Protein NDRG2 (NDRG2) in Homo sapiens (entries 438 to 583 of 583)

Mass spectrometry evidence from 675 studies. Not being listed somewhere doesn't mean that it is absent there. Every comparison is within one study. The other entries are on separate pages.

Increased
co-culture with neural progenitor cells vs spheroids alone, in human MCF-7 breast cancer cells FACS-sorted from 3D spheroids: 1.5-fold (n=4)
long-term estrogen-deprived (LTED) vs parental, both serum-starved and unstimulated, in human MCF7 breast cancer cells: 4.5-fold (n=3)
tamoxifen-resistant (TAMR) vs parental, both serum-starved and unstimulated, in human MCF7 breast cancer cells: 2.2-fold (n=3)
long-term estrogen-deprived (LTED) cells in their own estrogen-free medium vs parental cells in normal medium, in human MCF7 breast cancer cells: 9.1-fold (n=3)
tamoxifen-resistant (TAMR) cells with 4-hydroxytamoxifen vs parental cells in normal medium, in human MCF7 breast cancer cells: 1.8-fold (n=3)
100 nM crenolanib vs DMSO control, in extracellular vesicles secreted by human MOLM-14 acute myeloid leukemia cells: 2.2-fold (n=3)
10 nM crenolanib plus 50 nM HPI-1 vs DMSO control, in extracellular vesicles secreted by human MOLM-14 acute myeloid leukemia cells: 2-fold (n=3)
CAF-induced MDSC vs immature dendritic cells, in monocyte-derived myeloid cells from healthy human blood donors: 3.6-fold (n=3)
IGF1 supplementation vs none, day 9 of differentiation, in primary human myotubes differentiated in culture from skeletal muscle myoblasts in serum-free medium: 3.3-fold (n=4)
day 10 vs day 1 of differentiation, with IGF1, in primary human myotubes differentiated in culture from skeletal muscle myoblasts in serum-free medium: quantified only in +IGF1 day 10 (n=4)
EZH2 inhibitor vs DMSO, in human OCI-Ly18 diffuse large B cell lymphoma cells: 1.7-fold (n=4)
DOT1L inhibitor plus EZH2 inhibitor vs DMSO, in human OCI-Ly18 diffuse large B cell lymphoma cells: 2.2-fold (n=4)
sotorasib plus JWJ-01-306 vs sotorasib alone (5 days), in human pancreatic ductal adenocarcinoma cells: 1.6-fold (n=3)
day 59 duct-like organoids vs day 13 pancreatic progenitors, in pancreatic cells differentiated in vitro from human embryonic stem cell line HUES8: 1.4-fold (n=3)
diclofenac (6 h) vs untreated, in primary human hepatocytes in culture: 1.5-fold (n=3)
day 3 vs day 0 of neuronal induction, 2D culture, in human ReNcell neural stem cells differentiated into neurons: 5.3-fold (n=2)
day 8 vs day 0 of neuronal induction, 2D culture, in human ReNcell neural stem cells differentiated into neurons: 12-fold (n=2)
day 18 vs day 0 of neuronal induction, 2D culture, in human ReNcell neural stem cells differentiated into neurons: 9.8-fold (n=2)
day 3 vs day 0 of neuronal induction, 3D culture, in human ReNcell neural stem cells differentiated into neurons: 4.3-fold (n=2); this study has 2 more such comparisons
FT671 vs DMSO, undifferentiated, in human SH-SY5Y neuroblastoma cells: 2.2-fold (n=3)
retinoic acid in 3% FBS for 6 days vs undifferentiated, in human SH-SY5Y neuroblastoma cells: 1.9-fold (n=3)
retinoic acid then retinoic acid plus TPA in 3% FBS for 6 days vs undifferentiated, in human SH-SY5Y neuroblastoma cells: 1.7-fold (n=3)
differentiation for 10 days vs undifferentiated, wild type, in human SH-SY5Y neuroblastoma cells: 1.6-fold (n=3)
CDS2 knockout vs control sgRNA, in human SK-MEL-2 melanoma cells: 1.6-fold (n=4)
PMA-differentiated M0 macrophages vs undifferentiated THP-1 monocytes, in PMA-differentiated human THP-1 macrophages vs human THP-1 cells: 5.4-fold (n=3)
temozolomide for 3 days vs untreated, in human U251 glioblastoma cells under continuous temozolomide treatment: 1.8-fold (n=5)

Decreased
CR-1-31-B (10 nM, 36 h) vs DMSO, in human A375 melanoma cells: 2.6-fold (n=4)
BRAF-inhibitor-resistant A375R vs parental A375, both DMSO-treated, in BRAF-inhibitor-resistant human A375R melanoma cells selected with PLX4032 vs human A375 melanoma cells: 1.7-fold (n=4)
adrenocortical tumour vs normal adrenal tissue, in adrenal gland tissue from children: 1.8-fold (n=32)
EBV infection (2 days) vs uninfected, in primary B cells isolated from human peripheral blood and cultured: 2-fold (n=3)
EBV infection (7 days) vs uninfected, in primary B cells isolated from human peripheral blood and cultured: 2.2-fold (n=3)
EBV infection (14 days) vs uninfected, in primary B cells isolated from human peripheral blood and cultured: 8.8-fold (n=3)
EBV infection (28 days) vs uninfected, in primary B cells isolated from human peripheral blood and cultured: 13-fold (n=3)
ancestral SARS-CoV-2 (7 days) vs not infected, in human Calu-3 lung adenocarcinoma cells: 1.4-fold (n=3)
alpha variant SARS-CoV-2 (7 days) vs not infected, in human Calu-3 lung adenocarcinoma cells: 1.6-fold (n=3)
development group (neonates and infants) vs children and adults, in brain microvessels isolated from post-mortem human cortex: 3.1-fold (n=10)
subarachnoid hemorrhage vs control, in cerebrospinal fluid from human patients: 1.5-fold (n=4)
colon tumour vs non-tumour mucosa, in extracellular vesicles isolated from the interstitium of human colon tissue: 2.2-fold (n=10)
primary colorectal cancer tumour vs normal colon tissue, in formalin-fixed paraffin-embedded tissue from colorectal cancer patients: 3.1-fold (n=16)
primary colorectal carcinoma vs normal adjacent mucosa, in colon tissue of patients with metastatic colorectal cancer: 2.9-fold (n=4)
colorectal cancer tumor vs adjacent normal tissue, in colon tissue from colorectal cancer patients: 2.3-fold (n=45)
interferon gamma (600 ng/ml, 48 h) vs DMSO vehicle control, in colorectal cancer patient-derived organoid cells expanded in culture: 2.1-fold (n=3)
colorectal cancer vs adenoma, in colorectal carcinoma tissue vs colorectal adenoma tissue: 1.9-fold (n=30)
colorectal adenocarcinoma vs matched benign colonic mucosa, in colorectal adenocarcinoma tissue of colorectal cancer patients vs colonic mucosa of colorectal cancer patients: 3.8-fold (n=15)
DRESS vs healthy skin, in pan-cytokeratin-positive keratinocytes laser-microdissected from FFPE skin biopsies of people: 1.6-fold (n=5)
BRG1 knockout after 8 months vs early time point, in human HCT116 colorectal cancer cells: 1.4-fold (n=2)
chronic heat stress 39 °C for 1 day vs 37 °C, wild type, in human HEK293T cells: 1.6-fold (n=3)
Torin2 (24 h) vs DMSO, in human HMC3 microglial cells: 1.6-fold (n=3)
aneurysm tissue without thrombus vs control aorta, in infrarenal abdominal aorta tissue from human adults: 5.1-fold (n=5)
iPSC-derived endothelial cells (day 21) vs undifferentiated iPSCs, in human iPSC-derived endothelial cells vs human induced pluripotent stem cells: 3.6-fold (n=3)
passage 0 vs day 17 of differentiation, in human induced pluripotent stem cells differentiated into keratinocytes in culture: 2.7-fold (n=5)
day 14 of neuronal differentiation vs undifferentiated iPSCs, in human KOLF2.1J iPSCs differentiated into neurons in culture: 2.5-fold (n=5)
day 21 of neuronal differentiation vs undifferentiated iPSCs, in human KOLF2.1J iPSCs differentiated into neurons in culture: 1.7-fold (n=5)
day 4 of differentiation vs day 0 iPSCs, in human Ff-I01 iPSCs differentiated into hepatocyte-like cells in 2D culture: 1.8-fold (n=2)
day 7 of differentiation vs day 0 iPSCs, in human Ff-I01 iPSCs differentiated into hepatocyte-like cells in 2D culture: 4.8-fold (n=3)
day 9 of differentiation vs day 0 iPSCs, in human Ff-I01 iPSCs differentiated into hepatocyte-like cells in 2D culture: 1.6-fold (n=3)
day 17 of differentiation vs day 0 iPSCs, in human Ff-I01 iPSCs differentiated into hepatocyte-like cells in 2D culture: 1.6-fold (n=2)
LIN28A shRNA knockdown vs scrambled shRNA, in human imatinib-resistant ImR K562 cells transduced with shRNA: 1.9-fold (n=3)
RUNX1 depletion vs control, in RNA-crosslinked protein interphase (OOPS) from human KU812 cells: 1.6-fold (n=3)
hepatocellular carcinoma tumor vs adjacent non-tumor tissue, in liver tissue from patients with hepatocellular carcinoma: 4.2-fold (n=124)
hepatocellular carcinoma tumor vs matched adjacent non-tumor tissue, in liver tissue of hepatocellular carcinoma patients: 4-fold (n=8)
hepatocellular carcinoma tumor vs adjacent non-tumorous liver, in immune cell-depleted cell pellets (tumor, hepatocyte and stromal cells) from liver tissue of patients with hepatocellular carcinoma: 3.8-fold (n=29)
severe alcohol-related hepatitis vs healthy liver, in RIPA-soluble protein fraction of human liver tissue: 3.2-fold (n=11)
severe alcohol-related hepatitis vs alcohol-related cirrhosis, in RIPA-soluble protein fraction of human liver tissue: 2-fold (n=12)
10 nM R1881 vs ethanol vehicle, in human LNCaP cells grown in charcoal-stripped serum medium: 1.6-fold (n=3)
lung tumor vs normal tumor-adjacent tissue, in lung tissue of non-small cell lung cancer patients: 1.8-fold (n=25)
large cell neuroendocrine carcinoma vs adenocarcinoma, in early-stage non-small cell lung cancer tumours: 1.3-fold (n=10)
M2a (M-CSF, then IL-4 and IL-13) vs M1 (GM-CSF, then LPS and IFN-γ), in primary human monocyte-derived macrophages differentiated in vitro from blood CD14+ monocytes: quantified only in M1 (n=4)
M2c (M-CSF, then IL-10) vs M1 (GM-CSF, then LPS and IFN-γ), in primary human monocyte-derived macrophages differentiated in vitro from blood CD14+ monocytes: quantified only in M1 (n=4)
IFN-γ (48 h) vs no IFN-γ, both with negative control siRNA, in human NCI-H1944 lung adenocarcinoma cells: 1.3-fold (n=3)
IFN-γ (48 h) vs no IFN-γ, both with PTP4A1 siRNA, in human NCI-H1944 lung adenocarcinoma cells: 1.3-fold (n=3)
pancreatic ductal adenocarcinoma vs normal, in formalin-fixed paraffin-embedded pancreas tissue from people: 1.9-fold (n=9)
sotorasib (5 days) vs DMSO, in human pancreatic ductal adenocarcinoma cells: 1.5-fold (n=3)
PC3 prostate cancer cells vs benign RWPE-1 cells, both in MEM, in human PC3 prostate cancer cells vs human RWPE-1 benign prostate epithelial cells: quantified only in RWPE-1 MEM (n=3)
signet ring carcinoma cells vs non-cancerous epithelial cells, in laser-microdissected cells from formalin-fixed prostate tissue of a patient with signet ring cell carcinoma: 4.4-fold (n=3)
2 days after wounding vs 1 day after wounding, in full-thickness skin biopsies from leg wounds of healthy older adults: 1.3-fold (n=14)
7 days after wounding vs 1 day after wounding, in full-thickness skin biopsies from leg wounds of healthy older adults: 1.6-fold (n=14)
4 days vs 0 min of differentiation, in human pluripotent stem cells differentiating into cerebral organoids: 2.1-fold (n=4)
MVA infection (12 h) vs mock-infected (12 h), in PMA-differentiated human THP-1 macrophages: 1.9-fold (n=2)
MVA infection with cytosine arabinoside (12 h) vs mock-infected (12 h), in PMA-differentiated human THP-1 macrophages: 1.7-fold (n=2)

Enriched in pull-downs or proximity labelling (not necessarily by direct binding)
nanoparticle set B enrichment vs no nanoparticles, in human cerebrospinal fluid peptides in the flow-through of mixed-mode anion exchange glycopeptide enrichment: 3.8-fold (n=2)
N-terminally FLAG-HA-tagged FAM98B pull-down vs parental cells without construct, in anti-FLAG pull-downs from human HEK Flp-In T-REx 293 cells: 2-fold (n=3)
C-terminally FLAG-HA-tagged FAM98B pull-down vs parental cells without construct, in anti-FLAG pull-downs from human HEK Flp-In T-REx 293 cells: 2.1-fold (n=3)
3D spheres enriched for cancer stem cells vs adherent 2D culture, in primary high-grade serous ovarian cancer cells derived from patient ascites and cultured ex vivo: 4.8-fold (n=10)

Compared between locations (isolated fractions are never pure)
late vs early endosomes, infected without amphotericin B, in Homo sapiens A549 cells: 1.8-fold higher (n=3)
primary adipocytes vs stromal vascular fraction, in Homo sapiens: 1.6-fold higher (n=7)
cancer-associated fibroblasts vs cancer cell lines, in Homo sapiens: 6-fold lower (n=3)
nucleus vs cytosol, resting cells, in Homo sapiens CD4+ T cells: 7.1-fold lower (n=3)
membrane/organelle fraction vs cytosol, resting cells, in Homo sapiens CD4+ T cells: 3.6-fold lower (n=3)
isolated cerebral vessels vs bulk cortical tissue, in cortical brain tissue of healthy adult humans: 7.9-fold lower (n=4)
cortical plate vs ventricular zone, in microdissected layers of human developing neocortex: 3.1-fold lower (n=4, technical repeats)
fibroblastic foci vs IPF alveoli, in laser-capture microdissected formalin-fixed lung tissue from humans: 3.7-fold higher (n=12)
HepG2 cells vs PH5CH hepatocytes, in Homo sapiens: 2-fold higher (n=3)
HLE cells vs PH5CH hepatocytes, in Homo sapiens: 2.9-fold lower (n=3)
KURAMOCHI vs OVSAHO cells, in Homo sapiens: 2.5-fold higher (n=6)
KURAMOCHI vs NIHOVCAR3 cells, in Homo sapiens: 1.5-fold higher (n=6)
CD44-negative GLAST-negative oligodendrocyte-like cells vs CD44-positive GLAST-positive astrocyte-like cells, in sorted cells of the IDH1-mutant astrocytoma-derived line LGG275 after growth factor withdrawal: 1.6-fold lower (n=3)
liver sinusoidal endothelial cells vs hepatocytes, in Homo sapiens: 150-fold lower (n=3)
ductal organoids vs exocrine tissue, in Homo sapiens: 3.9-fold lower (n=2)
islets vs exocrine tissue, non-pregnant, in Homo sapiens: 2.1-fold lower (n=6)
PC3 vs 22RV1 cells, both vehicle controls in full medium, in Homo sapiens: quantified only in 22RV1 control (n=2)
whole adipose tissue vs stromal vascular fraction, in Homo sapiens: 1.7-fold higher (n=7)
purified myelin vs white matter homogenate, in Homo sapiens white matter: 6.3-fold lower (n=2)

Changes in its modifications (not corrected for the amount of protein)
S328 phosphorylation (Q9UN36): ETC-159 (56 h) vs vehicle, in orthotopic xenograft tumours of human HPAF-II pancreatic cancer cells in NSG mice: 4.1-fold lower (n=5)
S332 phosphorylation (Q9UN36): 10% serum (10 min) vs untreated, in human BT-474 cells: 1.7-fold higher (n=4)
S332 phosphorylation (Q9UN36): 10% serum (10 min) vs untreated, in human DLD-1 cells: 1.9-fold higher (n=4)
S332 phosphorylation (Q9UN36): glucagon vs vehicle, in human hepatocellular carcinoma cells, phosphopeptide-enriched: 1.8-fold higher (n=4)
S332 phosphorylation (Q9UN36): 10% serum (10 min) vs untreated, in human ML-1 cells: 1.7-fold higher (n=4)
S332 phosphorylation (Q9UN36): 2 µM rosiglitazone vs solvent control, in differentiated human SGBS adipocytes at day 12: quantified only in rosiglitazone (n=4)
S332 phosphorylation (Q9UN36): insulin (10 nM, 15 min) vs unstimulated, in human SH-SY5Y neuroblastoma cells, serum-starved for 4 h: 4-fold higher (n=5)
S332 phosphorylation (Q9UN36): IGF-1 (10 nM, 15 min) vs unstimulated, in human SH-SY5Y neuroblastoma cells, serum-starved for 4 h: 4-fold higher (n=6)
S332 phosphorylation (Q9UN36): 1Ins analog (10 nM, 15 min) vs unstimulated, in human SH-SY5Y neuroblastoma cells, serum-starved for 4 h: 4.1-fold higher (n=6)
S332 phosphorylation (Q9UN36): SCF (8 min) vs untreated, in human skin-derived mast cells cultured from skin: 2.7-fold higher (n=3)
S332 phosphorylation (Q9UN36): 8 days vs 0 min of differentiation, in human pluripotent stem cells differentiating into cerebral organoids: 1.7-fold higher (n=4)
S332 phosphorylation (Q9UN36): ionizing irradiation vs untreated, RNA-Bee lysis, in human U2OS osteosarcoma cells: 4.1-fold higher (n=3)
S332 phosphorylation (Q9UN36): hypertonic shock for 5 min vs untreated control, in human WTC11 induced pluripotent stem cells in pluripotency medium: 4.8-fold lower (n=4)
S332 phosphorylation (Q9UN36): ETC-159 (56 h) vs vehicle, in orthotopic xenograft tumours of human HPAF-II pancreatic cancer cells in NSG mice: 2.3-fold lower (n=5)
S332 and/or S338 phosphorylation (Q9UN36): doxycycline-induced KRAS G12D vs vehicle, in human iPSC-derived alveolar epithelial type 2 cells carrying doxycycline-inducible KRAS G12D: 1.8-fold lower (n=4)
S338 phosphorylation (Q9UN36): MRTX1257 (24 h) vs DMSO, in human MIA PaCa-2 pancreatic cancer cells: 1.3-fold higher (n=4)
S338 phosphorylation (Q9UN36): 10% serum (10 min) vs untreated, in human ML-1 cells: 2-fold lower (n=4)
S338 phosphorylation (Q9UN36): cisplatin for 24 h vs untreated, V5 control cells, in human OVCAR5 ovarian cancer cells: 2.2-fold higher (n=4)
S338 phosphorylation (Q9UN36): cisplatin for 24 h vs untreated, V5-CT45 cells, in human OVCAR5 ovarian cancer cells: 2.4-fold higher (n=4)
S338 phosphorylation (Q9UN36): SCF (8 min) vs untreated, in human skin-derived mast cells cultured from skin: 2.1-fold lower (n=3)
S338 phosphorylation (Q9UN36): SCF (30 min) vs untreated, in human skin-derived mast cells cultured from skin: 1.8-fold lower (n=3)
S338 phosphorylation (Q9UN36): SCF (8 min) vs untreated, in human skin-derived mast cells cultured from foreskin tissue: 2.1-fold lower (n=3)
S338 phosphorylation (Q9UN36): SCF (30 min) vs untreated, in human skin-derived mast cells cultured from foreskin tissue: 1.8-fold lower (n=3)
S344 phosphorylation (Q9UN36): 14H SGK inhibitor vs DMSO, both with IGF1, in human HEK293 cells: 1.7-fold lower (n=3)
S344 phosphorylation (Q9UN36): cisplatin for 24 h vs untreated, V5-CT45 cells, in human OVCAR5 ovarian cancer cells: 2.3-fold higher (n=4)
S344 phosphorylation (Q9UN36): 4 days vs 0 min of differentiation, in human pluripotent stem cells differentiating into cerebral organoids: 2.2-fold lower (n=4)
S350 phosphorylation (Q9UN36): 10% serum (10 min) vs untreated, in human BT-474 cells: 1.6-fold lower (n=4)
S350 phosphorylation (Q9UN36): 10% serum (10 min) vs untreated, in human DLD-1 cells: 2.1-fold lower (n=4)
S350 phosphorylation (Q9UN36): SCF (30 min) vs untreated, in human skin-derived mast cells cultured from skin: 3.2-fold higher (n=3)
S350 phosphorylation (Q9UN36): SCF (30 min) vs untreated, in human skin-derived mast cells cultured from foreskin tissue: 3.2-fold higher (n=3)
S353 phosphorylation (Q9UN36): cisplatin for 24 h vs untreated, V5 control cells, in human OVCAR5 ovarian cancer cells: 1.9-fold higher (n=4)
T20 phosphorylation (Q9UN36): 10% serum (10 min) vs untreated, in human HaCaT cells: 1.8-fold higher (n=4)
T330 phosphorylation (Q9UN36): MRTX1257 (24 h) vs DMSO, in human MIA PaCa-2 pancreatic cancer cells: 1.4-fold higher (n=4)
T330 phosphorylation (Q9UN36): cisplatin for 24 h vs untreated, V5 control cells, in human OVCAR5 ovarian cancer cells: 3.3-fold higher (n=4)
T330 phosphorylation (Q9UN36): cisplatin for 24 h vs untreated, V5-CT45 cells, in human OVCAR5 ovarian cancer cells: 4.1-fold higher (n=4)
T330 phosphorylation (Q9UN36): 1Ins analog (10 nM, 15 min) vs unstimulated, in human SH-SY5Y neuroblastoma cells, serum-starved for 4 h: 2.3-fold higher (n=6)
T330 phosphorylation (Q9UN36): SCF (8 min) vs untreated, in human skin-derived mast cells cultured from skin: 1.9-fold higher (n=3)
T330 phosphorylation (Q9UN36): SCF (30 min) vs untreated, in human skin-derived mast cells cultured from skin: 1.5-fold higher (n=3)
T330 phosphorylation (Q9UN36): SCF (8 min) vs untreated, in human skin-derived mast cells cultured from foreskin tissue: 1.9-fold higher (n=3)
T330 phosphorylation (Q9UN36): SCF (30 min) vs untreated, in human skin-derived mast cells cultured from foreskin tissue: 1.5-fold higher (n=3)
T330 phosphorylation (Q9UN36): ETC-159 (56 h) vs vehicle, in orthotopic xenograft tumours of human HPAF-II pancreatic cancer cells in NSG mice: 2.2-fold lower (n=5)
T330 and/or S332 phosphorylation (Q9UN36): long-term estrogen-deprived (LTED) cells in their own estrogen-free medium vs parental cells in normal medium, in human MCF7 breast cancer cells: 14-fold higher (n=3)
T348 phosphorylation (Q9UN36): cisplatin for 24 h vs untreated, V5 control cells, in human OVCAR5 ovarian cancer cells: 2.5-fold higher (n=4)